**Autophagy-related protein 9 (orf19.11285) in Candida albicans**

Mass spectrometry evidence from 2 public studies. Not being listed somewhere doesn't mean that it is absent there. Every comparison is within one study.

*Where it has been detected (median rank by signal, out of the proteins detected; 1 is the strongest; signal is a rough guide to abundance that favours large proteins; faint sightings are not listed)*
- cultured cells [rank 2300 of 3300 (1 study)]
- bone marrow-derived macrophages (Mus musculus with Candida albicans) [rank 5900 of 9300 (1 study)]

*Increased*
- Spider medium vs YNB minimal medium — Candida albicans SC5314 cells — 2.4-fold (n=4)